== FA 32:0 ==

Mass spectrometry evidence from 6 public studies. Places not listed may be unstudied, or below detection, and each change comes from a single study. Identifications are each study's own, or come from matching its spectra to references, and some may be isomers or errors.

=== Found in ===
* ear skin (Mus musculus) | 2 studies
* bulb (Allium sativum) | 1 study
* fruit (Fragaria x ananassa) | 1 study
* feces (Homo sapiens) | 1 study
* HCT116 spheroids (Homo sapiens) | 1 study
* HT-29 spheroids (Homo sapiens) | 1 study
* leaf (Lactuca sativa) | 1 study
* adrenal gland (Mus musculus) | 1 study
* feces (Mus musculus) | 1 study
* basal ganglia (Mus musculus) | 1 study
* cerebellum (Mus musculus) | 1 study
* cerebral cortex (Mus musculus) | 1 study
* hippocampus (Mus musculus) | 1 study
* hypothalamus (Mus musculus) | 1 study
* medulla (Mus musculus) | 1 study
* midbrain (Mus musculus) | 1 study
* olfactory bulb (Mus musculus) | 1 study
* pons (Mus musculus) | 1 study
* thalamus (Mus musculus) | 1 study
* leaf (Ocimum basilicum) | 1 study

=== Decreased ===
* 16 weeks vs 3 weeks old — cerebellum of male and female C57BL/6NCrl mice — 2.3× (n=16)
* Spade vs wild type at 10 weeks — ear skin of mice at 10 weeks of age — 2.2× (n=3)
* colorectal adenoma vs healthy controls — human feces — 2.2× (n=30)